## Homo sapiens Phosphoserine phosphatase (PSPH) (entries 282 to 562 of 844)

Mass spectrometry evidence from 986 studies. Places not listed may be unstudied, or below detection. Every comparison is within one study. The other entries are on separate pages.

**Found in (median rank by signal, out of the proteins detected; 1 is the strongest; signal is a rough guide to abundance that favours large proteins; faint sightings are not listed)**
* RD cells (Homo sapiens with Enterovirus A71) — #1300 of 2600 (1 study)
* intestinal organoid monolayers (Homo sapiens with microbial community) — #2100 of 6300 (1 study)
* colorectal cancer organoids — #2000 of 6200 (3 studies, 450 to 2600)
* SCC61 cells — #1500 of 3300 (1 study)
* UPMM3 cells — #1500 of 3200 (1 study)
* pancreas — #2100 of 6200 (3 studies, 1700 to 2200)
* fibroblasts (Homo sapiens with human cytomegalovirus) — #2100 of 6600 (1 study)
* NB4 cells — #1800 of 4900 (2 studies, 1100 to 2500)
* Kasumi-1 cells — #1800 of 4500 (3 studies, 1600 to 2000)
* N/TERT keratinocytes — #1800 of 4700 (1 study)
* lung endothelial cells — #2400 of 8500 (1 study)
* hepatocytes — #1700 of 4100 (5 studies, 1400 to 2900)
* dental pulp stem cells — #1700 of 4400 (1 study)
* LS174T cells — #1800 of 4700 (2 studies, 1500 to 2200)
* Calu-3 cells (Homo sapiens with Severe acute respiratory syndrome coronavirus 2) — #2300 of 7400 (4 studies, 1300 to 3700)
* iPSC-derived macrophages — #1900 of 5300 (3 studies, 1600 to 3800)
* BJ-5ta cells — #2100 of 6400 (1 study)
* iPSC-derived cardiomyocytes — #2100 of 6000 (5 studies, 1200 to 3000)
* SNU-C5 cells — #2400 of 8000 (1 study)
* MUTZ-3 cells — #1700 of 4200 (1 study)
* Burkitt lymphoma tumor — #1900 of 4900 (1 study)
* HUVEC — #2300 of 7500 (4 studies, 1100 to 3700)
* pluripotent stem cells — #2000 of 5600 (1 study)
* Huh7 cells (Homo sapiens with Dengue virus) — #1100 of 1800 (1 study)
* osteosarcoma cells — #2300 of 7100 (1 study)
* iPSC-derived astrocytes (Homo sapiens with JC polyomavirus) — #2300 of 7600 (1 study)
* SD-1 cells — #2000 of 5700 (1 study)
* tumor pericytes — #2000 of 5600 (1 study)
* ECRF24 cells — #1600 of 3300 (1 study)
* iPSC-derived neurons — #2200 of 6800 (6 studies, 1200 to 3200)
* brainstem organoids — #1500 of 3000 (1 study)
* SNU-387 cells — #2200 of 6300 (2 studies, 1900 to 2400)
* A375R cells — #2100 of 5600 (1 study)
* RKO cells — #2000 of 5200 (7 studies, 1500 to 3400)
* bone marrow mesenchymal stromal cells — #1900 of 4800 (2 studies, 1300 to 2500)
* bronchoalveolar lavage fluid — #1600 of 3200 (2 studies, 1100 to 2100)
* KM12 cells — #2000 of 5500 (2 studies, 1700 to 2400)
* iPSC-derived cardiac cells — #2300 of 6800 (1 study)
* neuroepithelial stem cells — #1600 of 3200 (1 study)
* LM2 cells — #2400 of 7400 (1 study)
* lung — #2600 of 8800 (3 studies, 2200 to 4600)
* iPSC-derived midbrain dopaminergic neurons — #2300 of 6800 (2 studies, 1200 to 3400)
* HCT116 cells — #2100 of 6000 (25 studies, middle half 1600 to 2500)
* mammary epithelial and breast cancer cell lines — #1800 of 4300 (1 study)
* kidney endothelial cells — #2600 of 8500 (1 study)
* dermal fibroblasts — #2100 of 5700 (7 studies, 1300 to 4000)
* iPSC-derived podocytes — #1600 of 3400 (1 study)
* MOLT-4 cells — #2100 of 5600 (2 studies, 1400 to 2800)
* ERα-CALUX cells — #1900 of 4700 (1 study)
* placenta barrier model — #2400 of 7000 (1 study)
* Capan-2 cells — #2000 of 4900 (1 study)
* brain organoids (Homo sapiens with Oropouche virus) — #2000 of 5200 (1 study)
* anterior lens capsule — #2100 of 5500 (1 study)
* MDA-MB-231 cells — #2000 of 5100 (27 studies, middle half 1300 to 2800)
* coronary artery smooth muscle cells — #1700 of 3600 (2 studies, 1300 to 2100)
* pancreatic β-like cell spheroids — #1400 of 2400 (1 study)
* double-positive cells — #2200 of 5800 (1 study)
* retina — #1800 of 4100 (2 studies, 1400 to 2200)
* SUIT-2 cells — #1300 of 2100 (1 study)
* KG-1a cells — #2200 of 6000 (1 study)
* colon organoids — #2100 of 5400 (2 studies, 2000 to 2200)
* myoblasts (Homo sapiens with Zika virus) — #1600 of 3300 (1 study)
* PLB-985 cells — #2200 of 5900 (1 study)
* A549 cells (Homo sapiens with Severe acute respiratory syndrome coronavirus 2) — #1900 of 4500 (3 studies, 1800 to 3000)
* mesangial cells — #2400 of 6800 (1 study)
* HCT-15 cells — #2200 of 5900 (2 studies, 1300 to 3100)
* Huh7 cells (Homo sapiens with MERS coronavirus) — #2400 of 6900 (1 study)
* cerebral organoids — #2200 of 6100 (7 studies, 1100 to 2600)
* U937 cells — #2200 of 5800 (5 studies, 1600 to 3100)
* kidney — #1800 of 3900 (5 studies, 1500 to 2300)
* SK-N-SH cells (Homo sapiens with West Nile virus) — #1600 of 3200 (1 study)
* UPMD2 cells — #1600 of 3200 (1 study)
* SaOS-2 cells — #2400 of 7000 (1 study)
* SK-N-BE(2) cells (Homo sapiens with Human alphaherpesvirus 3) — #2200 of 5600 (1 study)
* CD8+ CAR-T cells — #2300 of 6400 (1 study)
* SEM cells — #2600 of 8100 (1 study)
* uterine fluid — #1400 of 2400 (1 study)
* gingival crevicular fluid (Homo sapiens with microbial community) — #1400 of 2500 (1 study)
* HT-1080 cells — #2700 of 8200 (3 studies, 2400 to 3300)
* HPAC cells — #1300 of 2000 (1 study)
* GSC456 glioblastoma stem cells — #2500 of 7000 (1 study)
* U1 cells (Homo sapiens with Human immunodeficiency virus 1) — #2400 of 6400 (1 study)
* SeAx cells — #1700 of 3500 (1 study)
* exocrine pancreas — #2400 of 6700 (1 study)
* teratoma — #1700 of 3400 (1 study)
* skin — #1600 of 2800 (2 studies, 170 to 3000)
* HMC3 cells — #2700 of 8100 (2 studies, 1800 to 3500)
* diffuse intrinsic pontine glioma cells — #1500 of 2600 (1 study)
* MEL202 R625G-DEG cells — #2600 of 7900 (1 study)
* MEG-01 cells — #2500 of 7300 (2 studies, 1200 to 3900)
* MDA-MB-415 cells — #1900 of 4000 (1 study)
* H1688 cells — #1400 of 2200 (1 study)
* NCI-H1568 cells — #2600 of 7200 (1 study)
* enteroids — #2400 of 6300 (1 study)
* olfactory neuroepithelial cells — #1600 of 2900 (1 study)
* myotubes — #1800 of 3500 (2 studies, 880 to 2700)
* umbilical vein endothelial cells — #2300 of 5900 (3 studies, 1400 to 3200)
* hepatocyte spheroids — #1800 of 3700 (1 study)
* KBM-7 cells — #2600 of 7500 (1 study)
* RCC4 cells — #2400 of 6300 (1 study)
* PL-21 cells — #2300 of 5700 (1 study)
* SK-N-SH cells (Homo sapiens with Japanese encephalitis virus) — #1700 of 3200 (1 study)
* HCCLM3 cells — #2300 of 5800 (1 study)
* HPAF-II cells — #1800 of 3400 (2 studies, 1000 to 2600)
* HFFF-TERT fibroblasts (Homo sapiens with Human betaherpesvirus 5) — #2600 of 7000 (2 studies, 2100 to 3100)
* Mast97 cells — #2900 of 8700 (1 study)
* ME-1 cells — #2400 of 5800 (1 study)
* ML-2 cells — #2400 of 5800 (1 study)
* NCI-H838 cells — #1800 of 3100 (1 study)
* gastric cancer cell lines — #2700 of 7500 (1 study)
* THP-1 cells — #2400 of 5900 (12 studies, middle half 1800 to 2600)
* liver sinusoidal endothelial cells — #2600 of 6800 (1 study)
* Hs 766T cells — #1400 of 2100 (1 study)
* pluripotent stem cell-derived neurons — #2000 of 4100 (1 study)
* MM6 cells — #2500 of 5900 (1 study)
* HFFF-TERT fibroblasts (Homo sapiens with human cytomegalovirus) — #2400 of 5800 (1 study)
* HUVEC-CS cells — #2500 of 5900 (1 study)
* stem cell-derived cardiomyocyte aggregates — #2000 of 4000 (1 study)
* 143B cells — #2200 of 4500 (1 study)
* THP-1 cells (Homo sapiens with Semliki Forest virus) — #2300 of 4900 (1 study)
* entorhinal cortex — #2200 of 4800 (1 study)
* HL-60 cells — #2500 of 5700 (3 studies, 960 to 2900)
* telencephalic organoids — #2500 of 5900 (1 study)
* 451Lu cells — #2000 of 4000 (1 study)
* NLF cells — #1900 of 3600 (1 study)
* ABC-1 cells — #1900 of 3300 (1 study)
* HEL92.1.7 cells — #2500 of 5800 (1 study)
* neurons — #2500 of 5800 (1 study)
* olfactory bulb — #1900 of 3300 (1 study)
* fibroblasts — #2700 of 6800 (5 studies, 1200 to 4500)
* dentate gyrus — #2300 of 4900 (1 study)
* NCI-H1650 cells — #1900 of 3300 (1 study)
* intrahepatic cholangiocarcinoma cell lines — #1700 of 2700 (1 study)
* substantia nigra — #2300 of 5000 (2 studies, 1800 to 2900)
* parietal cortex — #2000 of 3700 (1 study)
* rectal cancer — #2100 of 4000 (1 study)
* glioblastoma stem cells — #1900 of 3400 (1 study)
* frontal cortex — #2500 of 5500 (2 studies, 2400 to 2600)
* primary hepatocytes — #2500 of 5400 (2 studies, 1900 to 3000)
* OCI-Ly1 cells — #3000 of 7900 (1 study)
* OCI-AML2 cells — #2400 of 5200 (2 studies, 1600 to 3300)
* SW1710 cells — #1700 of 2500 (1 study)
* osteoblasts — #2800 of 7100 (1 study)
* HPNE cells — #2400 of 4900 (1 study)
* HGEK-16 gingival keratinocytes (Homo sapiens with Aggregatibacter actinomycetemcomitans) — #2000 of 3300 (1 study)
* skin tumor — #2700 of 6500 (1 study)
* OV231 cells — #2900 of 7200 (1 study)
* OVSAHO cells — #2400 of 5000 (1 study)
* MCF7-TR cells — #1900 of 3100 (1 study)
* kidney tubular epithelial cells — #3300 of 9200 (1 study)
* SK-OV-3 cells — #2400 of 4900 (2 studies)
* transplanted colon organoids — #2800 of 6700 (1 study)
* ALL-SIL cells — #2000 of 3300 (1 study)
* granulosa cells — #2600 of 5700 (1 study)
* kidney organoids — #2100 of 3500 (1 study)
* exocrine pancreas parenchyma — #2700 of 5900 (1 study)
* iPSC-derived microglia — #2800 of 6500 (3 studies, 1600 to 3900)
* SK-N-SH cells — #2000 of 3300 (1 study)
* neural stem cell spheroids — #1800 of 2600 (1 study)
* colorectal tumor — #2800 of 6100 (3 studies, 1400 to 3100)
* podocytes — #1800 of 2700 (2 studies, 1700 to 2000)
* small airway — #1800 of 2600 (1 study)
* head and neck squamous cell carcinoma tumor — #3400 of 9200 (1 study)
* kidney cortex — #2400 of 4600 (2 studies, 2200 to 2700)
* ES-2 cells — #2500 of 4800 (1 study)
* EGI-1 cells — #2700 of 5800 (1 study)
* NCI-H23 cells — #2600 of 5400 (2 studies, 1600 to 3700)
* cervical squamous cell carcinoma cells — #2900 of 6300 (1 study)
* organotypic epidermis — #2900 of 6700 (1 study)
* CA1 region of hippocampus — #2600 of 5300 (1 study)
* Mono-Mac-6 cells — #2800 of 6000 (1 study)
* bone marrow plasma cells — #2400 of 4400 (2 studies, 2000 to 2900)
* CD4+ CAR-T cells — #2600 of 5100 (1 study)
* CCRF-CEM cells — #2200 of 3600 (1 study)
* midbrain organoids — #2900 of 6300 (1 study)
* HGEK-16 gingival keratinocytes (Homo sapiens with Aggregatibacter aphrophilus) — #2100 of 3300 (1 study)
* HFF-1 cells (Homo sapiens with Human betaherpesvirus 5) — #2600 of 5100 (1 study)
* OCI-AML5 cells — #2800 of 5900 (1 study)
* peripheral blood leukemia cells — #2800 of 5700 (2 studies, 2700 to 2800)
* mobilized peripheral blood CD34+ cells — #3400 of 8300 (1 study)
* SKM-1 cells — #2900 of 6000 (1 study)
* cerebral cortex — #2900 of 6100 (2 studies, 2200 to 3600)
* HK-2 cells (Homo sapiens with Severe acute respiratory syndrome coronavirus 2) — #2400 of 4300 (1 study)
* adrenal gland — #3100 of 6900 (2 studies, 2900 to 3300)
* KARPAS-45 cells — #2200 of 3400 (1 study)
* BeWo b30 cells — #2400 of 4000 (1 study)
* THP-1 cells (Homo sapiens with Mycobacterium marinum) — #2100 of 3100 (1 study)
* bronchial epithelial cells — #2800 of 5500 (1 study)
* leukemic stem/progenitor cells — #3300 of 7800 (1 study)
* pancreatic islets — #2700 of 5200 (2 studies, 2500 to 3000)
* occipital cortex — #2300 of 3800 (1 study)
* liver spheroids — #2900 of 5900 (1 study)
* pericytes (Homo sapiens with Severe acute respiratory syndrome coronavirus 2) — #3000 of 6500 (1 study)
* liver metastasis — #3200 of 7000 (1 study)
* PEER cells — #2200 of 3400 (1 study)
* bronchial epithelial cells (Homo sapiens with Severe acute respiratory syndrome coronavirus 2) — #2800 of 5400 (1 study)
* pericytes (Homo sapiens with Human immunodeficiency virus 1 with Severe acute respiratory syndrome coronavirus 2) — #3000 of 6500 (1 study)
* stem cell-derived cerebral organoids — #2800 of 5600 (1 study)
* LOUCY cells — #2300 of 3600 (1 study)
* bronchial epithelial cells (Homo sapiens with Severe acute respiratory syndrome-related coronavirus) — #2800 of 5400 (1 study)
* THP-1 macrophages — #2800 of 5500 (5 studies, 1000 to 3900)
* HGEK-16 gingival keratinocytes (Homo sapiens with Aggregatibacter aphrophilus with Aggregatibacter actinomycetemcomitans) — #2200 of 3300 (1 study)
* jejunal mucosa — #3100 of 6400 (1 study)
* HBEC3-KT cells — #2600 of 4600 (1 study)
* PEO1 cells — #3100 of 6300 (1 study)
* pelvis bone marrow — #2900 of 5500 (1 study)
* KM12L4a cells — #2900 of 5600 (1 study)
* interventricular septum — #2900 of 5400 (1 study)
* brain microvascular endothelial cells — #2800 of 5300 (3 studies, 2800 to 4600)
* HFFF-TERT fibroblasts — #3200 of 6900 (2 studies, 3200 to 3300)
* synovial fibroblasts — #3000 of 6000 (1 study)
* intestinal epithelial cell monolayers — #2900 of 5500 (1 study)
* T2 cells — #2700 of 4700 (1 study)
* OMM2.3 cells — #2300 of 3300 (1 study)
* SCaBER cells — #2900 of 5400 (1 study)
* GAMG cells — #3300 of 7000 (2 studies, 2200 to 4400)
* A549 cells (Homo sapiens with Human adenovirus C serotype 5) — #3000 of 5600 (1 study)
* SK-N-SH cells (Homo sapiens with Severe acute respiratory syndrome coronavirus 2) — #2700 of 4600 (1 study)
* HFFF-TERT fibroblasts (Homo sapiens with Vaccinia virus) — #3300 of 6900 (2 studies, 3300 to 3400)
* jejunal enterocytes — #3100 of 6200 (1 study)
* white matter — #2400 of 3600 (3 studies, 1700 to 4800)
* cerebellum — #2500 of 3800 (2 studies, 2300 to 2600)
* SIG-M5 cells — #3100 of 5800 (1 study)
* TEX cells — #3300 of 6800 (1 study)
* hTERT RPE-1 cells — #3400 of 7100 (3 studies, 2500 to 4800)
* UM-UC-3 cells — #2900 of 5200 (1 study)
* liver — #2800 of 4900 (14 studies, middle half 2600 to 3100)
* pancreatic cancer cell lines — #2400 of 3500 (1 study)
* thyroid gland — #2600 of 4000 (1 study)
* peripheral blood leukocytes — #2600 of 4100 (1 study)
* LM3 cells — #3000 of 5300 (1 study)
* CD34+ hematopoietic stem/progenitor cells — #3400 of 7000 (1 study)
* sperm — #2900 of 5000 (3 studies, 2300 to 4000)
* astrocytes — #2800 of 4800 (2 studies, 2500 to 3200)
* OVCAR-8 cells — #3200 of 6000 (1 study)
* dermal lymphatic endothelial cells — #2800 of 4600 (1 study)
* Panc 10.05 cells — #3000 of 5500 (1 study)
* GP2d cells — #3200 of 6200 (1 study)
* lung tumor — #3400 of 6800 (2 studies, 2400 to 4400)
* AC16 cells — #3300 of 6500 (2 studies, 3200 to 3400)
* UT-7 cells — #3200 of 5900 (1 study)
* macrophages — #2500 of 3600 (2 studies, 2300 to 2700)
* 1321N1 cells — #4300 of 11000 (1 study)
* A1847 cells — #2700 of 4400 (1 study)
* subcutaneous adipose tissue — #2900 of 4800 (2 studies, 2200 to 3600)
* skull bone marrow — #2800 of 4300 (1 study)
* monocyte-derived macrophages — #3200 of 5800 (4 studies, 2400 to 4400)
* RPTEC/TERT1 cells — #2700 of 4000 (1 study)
* astrocytes (Homo sapiens with Severe acute respiratory syndrome coronavirus 2) — #3100 of 5600 (1 study)
* bladder cancer cell lines — #2900 of 4900 (1 study)
* hippocampal graft (Homo sapiens with Mus musculus) — #3700 of 7600 (1 study)
* breast — #3400 of 6600 (2 studies, 3300 to 3500)
* A549 cells (Homo sapiens with Simian adenovirus Y25 with Severe acute respiratory syndrome coronavirus 2) — #3400 of 6400 (1 study)
* pericytes — #3400 of 6500 (1 study)
* HEK293T cells (Homo sapiens with Severe acute respiratory syndrome coronavirus 2) — #3100 of 5200 (1 study)
* AML cells — #3200 of 5700 (3 studies, 2300 to 3300)
* cholangiocytes — #3700 of 7500 (1 study)
* hippocampus — #3000 of 4700 (2 studies, 2900 to 3000)
* DKFZ-BT66 cells — #3300 of 5700 (1 study)
* astrocytes (Homo sapiens with Human immunodeficiency virus 1 with Severe acute respiratory syndrome coronavirus 2) — #3200 of 5600 (1 study)
* perirhinal cortex — #3000 of 4900 (1 study)
* fibroblasts (Homo sapiens with Murine respirovirus) — #3700 of 7300 (1 study)
* left ventricle — #3400 of 6200 (3 studies, 3300 to 3600)
* foreskin fibroblasts — #3100 of 4900 (2 studies, 1300 to 4800)
* AsPC-1 cells — #3200 of 5300 (2 studies, 2100 to 4400)
* endothelial cells — #2900 of 4300 (1 study)
* fibroblasts (Homo sapiens with Human betaherpesvirus 5) — #3700 of 6900 (1 study)
* cardiac organoids — #3200 of 5200 (2 studies, 2200 to 4300)
* MRC-5 cells (Homo sapiens with Simian adenovirus Y25 with Severe acute respiratory syndrome coronavirus 2) — #3400 of 5900 (1 study)
* TT cells — #4000 of 8100 (1 study)
* articular chondrocytes — #3800 of 7200 (1 study)
* peripheral blood mononuclear cells — #3700 of 6600 (1 study)
* AC16 cells (Homo sapiens with Severe acute respiratory syndrome coronavirus 2) — #3000 of 4400 (1 study)
* kidney tubulointerstitium — #3700 of 6800 (1 study)
* DKFZ-BT40 cells — #3400 of 5600 (1 study)
* tumor — #3600 of 6200 (1 study)
* iPSC-derived neuronal cells — #4000 of 7600 (1 study)
* iPSC-derived neural cells — #4200 of 8300 (1 study)
* breast tumor — #3700 of 6700 (1 study)
* HaCaT cells (Homo sapiens with Human alphaherpesvirus 1) — #3500 of 5800 (1 study)
* MRC-5 cells — #3500 of 5900 (1 study)